== Metabolite differences between liver and kidney of saline-treated mice ==

Liver and kidney were taken from the same saline-treated control mice in a study of the drug metformin. Tissue was collected seven days after treatment. Extracts were profiled by untargeted liquid chromatography–mass spectrometry in positive ion mode, and liver is compared against kidney.

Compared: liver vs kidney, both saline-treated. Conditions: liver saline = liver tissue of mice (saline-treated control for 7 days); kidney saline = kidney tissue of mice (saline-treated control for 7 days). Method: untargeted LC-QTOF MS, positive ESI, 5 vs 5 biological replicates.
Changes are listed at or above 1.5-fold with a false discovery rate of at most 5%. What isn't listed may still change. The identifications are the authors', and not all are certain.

Of 33 compounds tested, 8 were higher and 14 lower in “liver saline” than in “kidney saline”.

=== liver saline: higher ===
LPC 16:1: 6.3x, 5/5 agree; SM 36:1;O2: 4.6x, 5/5 agree; PE 34:2: 4.2x, 5/5 agree; LPC 20:3: 2.8x, 5/5 agree; TG 52:4: 2.5x, 5/5 agree; TG 56:7: 2.4x, 5/5 agree; LPC 20:4: 2.4x, 5/5 agree; SM 42:2;O2: 1.9x, 5/5 agree.

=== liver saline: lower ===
Arginine: 61x, 5/5 agree; SM 34:2;O2: 15x, 5/5 agree; CAR 2:0: 15x, 5/5 agree; Glutamic acid: 6.8x, 5/5 agree; Hypoxanthine: 3.7x, 5/5 agree; PE 38:6: 3.5x, 5/5 agree; Methionine: 3x, 5/5 agree; CAR 4:0: 2.6x, 5/5 agree; SM 42:3;O2: 2.4x, 5/5 agree; Tryptophan: 2.1x, 5/5 agree; N6,N6,N6-Trimethyllysine: 2.1x, 4/5 agree; Phenylalanine: 1.9x, 5/5 agree; Creatine: 1.6x, 5/5 agree; gamma-Butyrobetaine: 1.6x, 5/5 agree.

Arginine is far lower in liver than in kidney, consistent with rapid hepatic breakdown of arginine by arginase in the urea cycle. Kidney also shows more glutamate, acetylcarnitine and hypoxanthine. Liver has more lysophosphatidylcholines, PE 34:2 and triacylglycerols, in line with its role in lipid handling.